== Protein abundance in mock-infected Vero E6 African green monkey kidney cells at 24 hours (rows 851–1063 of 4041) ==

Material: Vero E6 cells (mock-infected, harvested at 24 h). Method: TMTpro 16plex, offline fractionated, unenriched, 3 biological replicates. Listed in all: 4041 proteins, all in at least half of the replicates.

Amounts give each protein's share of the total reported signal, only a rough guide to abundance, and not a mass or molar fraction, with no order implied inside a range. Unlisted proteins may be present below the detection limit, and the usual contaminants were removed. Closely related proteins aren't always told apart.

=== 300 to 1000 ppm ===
Signal recognition particle 14 kDa protein (A0A0D9R4K6); Tr-type G domain-containing protein (A0A0D9SD63); AAR2 splicing factor (AAR2); Apoptosis inhibitor 5 (API5); Calnexin (CANX); Craniofacial development protein 1 (CFDP1); Coatomer subunit beta (COPB1); CWC22 spliceosome associated protein homolog (CWC22); RNA helicase (DDX18); Discs large MAGUK scaffold protein 5 (DLG5); ENAH actin regulator (ENAH); Enolase 2 (ENO2); Four and a half LIM domains 2 (FHL2); Polypeptide N-acetylgalactosaminyltransferase (GALNT7); Galectin (LGALS1); Mitochondrial ribosomal protein S27 (MRPS27).
Nucleoporin NUP53 (NUP35); 2-5-oligoadenylate synthetase 3 (OAS3); OCIA domain containing 1 (OCIAD1); OTU deubiquitinase with linear linkage specificity (OTULIN); Phosphatidylinositol-5-phosphate 4-kinase type 2 gamma (PIP4K2C); Proteasome subunit beta (PSMB9); Ribosomal RNA processing 9, U3 small nucleolar RNA binding protein (RRP9); Spliceosome associated factor 1, recruiter of U4/U6.U5 tri-snRNP (SART1); Secretory carrier-associated membrane protein (SCAMP3); Serine hydroxymethyltransferase (SHMT2); Structural maintenance of chromosomes 6 (SMC6); Thioredoxin related transmembrane protein 3 (TMX3).

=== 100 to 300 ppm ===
UBIQUITIN_CONJUGAT_2 domain-containing protein (A0A0D9QUP1); RRM domain-containing protein (A0A0D9QYV0); small monomeric GTPase (A0A0D9R7C5); Transcription initiation factor IIF subunit alpha (A0A0D9RB91); S5 DRBM domain-containing protein (A0A0D9RFM7); Protein phosphatase 4 regulatory subunit 2 (A0A0D9RGF2); Family with sequence similarity 98 member A (A0A0D9RHG5); ATP binding cassette subfamily D member 1 (A0A0D9RM30); AMP-binding domain-containing protein (A0A0D9RM87); Midasin (A0A0D9RXI5); Ribosome assembly factor mrt4 (A0A0D9S8E2); PINc domain-containing protein (A0A0D9S956); Ribosomal protein L37a (A0A0D9S958); Pyruvate kinase (A0A0D9SBD1); Alanyl-tRNA synthetase 2, mitochondrial (AARS2); ATP binding cassette subfamily E member 1 (ABCE1); Apoptotic chromatin condensation inducer 1 (ACIN1); Acyl-CoA thioesterase 13 (ACOT13); Actin like 6A (ACTL6A).
M20_dimer domain-containing protein (ACY1); A-kinase anchoring protein 13 (AKAP13); Aldo-keto reductase family 7 like (gene/pseudogene) (AKR7L); Ankyrin repeat domain 40 (ANKRD40); Anoctamin (ANO10); Rho guanine nucleotide exchange factor 28 (ARHGEF28); ADP ribosylation factor like GTPase 3 (ARL3); Actin-related protein 2/3 complex subunit 5 (ARPC5); Sodium/potassium-transporting ATPase subunit beta (ATP1B3); V-type proton ATPase subunit a (ATP6V0A1); V-type proton ATPase subunit C (ATP6V1C1); Bromodomain adjacent to zinc finger domain 1A (BAZ1A); B cell receptor associated protein 31 (BCAP31); BICD cargo adaptor 2 (BICD2); E3 ubiquitin-protein ligase CBL (CBLB); CD2 associated protein (CD2AP); Cyclin dependent kinase 7 (CDK7); Centromere protein V (CENPV); Cold inducible RNA binding protein (CIRBP).
Cytoskeleton associated protein 4 (CKAP4); ClpB homolog, mitochondrial AAA ATPase chaperonin (CLPB); Coatomer subunit epsilon (COPE); Coronin (CORO7); Carnitine palmitoyltransferase 2 (CPT2); LIM zinc-binding domain-containing protein (CRIP1); Cytochrome P450 family 20 subfamily A member 1 (CYP20A1); DEAD-box helicase 20 (DDX20); DExD-box helicase 50 (DDX50); DENN domain containing 4C (DENND4C); DEAH-box helicase 36 (DHX36); DEAH-box helicase 37 (DHX37); DIS3 homolog, exosome endoribonuclease and 3-5 exoribonuclease (DIS3); Dedicator of cytokinesis 7 (DOCK7); Enoyl-CoA hydratase, short chain 1 (ECHS1); Endothelial differentiation related factor 1 (EDF1); Eukaryotic translation initiation factor 2 alpha kinase 2 (EIF2AK2); Eukaryotic translation initiation factor 2D (EIF2D); Enolase-phosphatase E1 (ENOPH1).
Epithelial cell adhesion molecule (EPCAM); Epidermal growth factor receptor pathway substrate 15 like 1 (EPS15L1); Endoplasmic reticulum metallopeptidase 1 (ERMP1); Endoplasmic reticulum oxidoreductase 1 alpha (ERO1A); EWS RNA binding protein 1 (EWSR1); Exonuclease 3-5 domain containing 2 (EXD2); Flotillin (FLOT2); Formin binding protein 1 like (FNBP1L); Glycine cleavage system P protein (GLDC); G protein subunit alpha 11 (GNA11); Nucleolar GTP-binding protein 2 (GNL2); GRIP1 associated protein 1 (GRIPAP1); H1 histone family member X (H1FX); Histidyl-tRNA synthetase 2, mitochondrial (HARS2); High mobility group box 2 (HMGB2); Heterochromatin protein 1 binding protein 3 (HP1BP3); Isoleucyl-tRNA synthetase 2, mitochondrial (IARS2); Insulin degrading enzyme (IDE); Kinesin-like protein (KIF2C).
Kinesin-like protein (KIF3A); Lysine rich nucleolar protein 1 (KNOP1); Lactamase beta (LACTB); Laminin subunit alpha 4 (LAMA4); Laminin subunit beta 1 (LAMB1); Lamin B receptor (LBR); Leucine zipper and EF-hand containing transmembrane protein 1 (LETM1); LIM domain and actin binding 1 (LIMA1); LSM12 homolog (LSM12); U6 snRNA-associated Sm-like protein LSm2 (LSM2); U6 snRNA-associated Sm-like protein LSm4 (LSM4); MAGE family member D2 (MAGED2); Mitogen-activated protein kinase kinase 7 (MAP2K7); MAP7 domain containing 3 (MAP7D3); Magnesium dependent phosphatase 1 (MDP1); Malectin (MLEC); MLLT1 super elongation complex subunit (MLLT1); MOB kinase activator 3A (MOB3A); Mitochondrial ribosomal protein L28 (MRPL28).
Mitochondrial ribosomal protein L37 (MRPL37); Mitochondrial ribosomal protein L53 (MRPL53); Mitochondrial ribosomal protein S5 (MRPS5); 5-formyltetrahydrofolate cyclo-ligase (MTHFS); Myosin IXB (MYO9B); E3 ubiquitin-protein ligase (NEDD4); Nucleolar protein 6 (NOL6); Nucleolar protein 9 (NOL9); Nucleophosmin/nucleoplasmin 3 (NPM3); 5-nucleotidase domain containing 3 (NT5DC3); Nucleoporin 205 (NUP205); Oxoglutarate dehydrogenase (OGDH); Opioid growth factor receptor (OGFR); Oxysterol-binding protein (OSBPL3); Oxidative stress responsive kinase 1 (OXSR1); Paralemmin (PALM); Profilin (PFN1); Phosphoglycolate phosphatase (PGP); Protein kinase N2 (PKN2).
Phospholipase D family member 3 (PLD3); Peptidase, mitochondrial processing alpha subunit (PMPCA); DNA polymerase (POLD1); DNA-directed RNA polymerase subunit beta (POLR1B); Inositol hexakisphosphate and diphosphoinositol-pentakisphosphate kinase (PPIP5K2); Protein phosphatase 1 regulatory subunit (PPP1R12C); Polyglutamine binding protein 1 (PQBP1); Peroxiredoxin 2 (PRDX2); Prolyl endopeptidase like (PREPL); Pre-mRNA processing factor 38B (PRPF38B); Phosphoribosyl pyrophosphate synthetase associated protein 1 (PRPSAP1); Proteasome 26S subunit, ATPase 4 (PSMC4); Proteasome 26S subunit, non-ATPase 12 (PSMD12); Pentatricopeptide repeat domain 3 (PTCD3); Pumilio RNA binding family member 2 (PUM2); Pseudouridine synthase 1 (PUS1); RAB11A, member RAS oncogene family (RAB11A); RAB11 family interacting protein 1 (RAB11FIP1); RAB18, member RAS oncogene family (RAB18).
RAB5C, member RAS oncogene family (RAB5C); RNA binding motif protein 10 (RBM10); Regulator of chromosome condensation 2 (RCC2); Dolichyl-diphosphooligosaccharide--protein glycosyltransferase subunit 1 (RPN1); Ras related GTP binding B (RRAGB); Ribonucleoside-diphosphate reductase (RRM1); Ribosomal RNA processing 12 homolog (RRP12); Ras suppressor protein 1 (RSU1); RUN and FYVE domain containing 1 (RUFY1); SUMO1 activating enzyme subunit 1 (SAE1); SR-related CTD associated factor 1 (SCAF1); Sec1 family domain containing 1 (SCFD1); SCY1 like pseudokinase 1 (SCYL1); Stromal cell derived factor 2 (SDF2); Serine dehydratase like (SDSL); Protein transport protein SEC23 (SEC23B); SH3 domain containing GRB2 like, endophilin B2 (SH3GLB2); SHC adaptor protein 1 (SHC1); Solute carrier family 25 member 24 (SLC25A24).
Solute carrier family 25 member 3 (SLC25A3); Solute carrier family 25 member 4 (SLC25A4); Mothers against decapentaplegic homolog (SMAD2); Spermine synthase (SMS); SMYD family member 5 (SMYD5); SPG7 matrix AAA peptidase subunit, paraplegin (SPG7); Syntaxin 5 (STX5); Surfeit 4 (SURF4); Synaptotagmin binding cytoplasmic RNA interacting protein (SYNCRIP); Spectrin repeat containing nuclear envelope protein 1 (SYNE1); TBC1 domain family member 10B (TBC1D10B); Transducin beta like 3 (TBL3); rRNA adenine N(6)-methyltransferase (TFB2M); THO complex 3 (THOC3); Transmembrane protein 214 (TMEM214); Tripeptidyl peptidase 1 (TPP1); Tripartite motif containing 47 (TRIM47); Thyroid hormone receptor interactor 11 (TRIP11); Thyroid hormone receptor interactor 12 (TRIP12).
TSR1 ribosome maturation factor (TSR1); Sulfurtransferase (TST); Uveal autoantigen with coiled-coil domains and ankyrin repeats (UACA); UPF1 RNA helicase and ATPase (UPF1); Ubiquinol-cytochrome c reductase complex III subunit VII (UQCRQ); UTP14A small subunit processome component (UTP14A); WD repeat domain 11 (WDR11); WD repeat domain 3 (WDR3); WD repeat domain 70 (WDR70); Exportin 5 (XPO5); Exportin-T (XPOT); YTH domain containing 2 (YTHDC2); YY1 transcription factor (YY1); Palmitoyltransferase (ZDHHC5).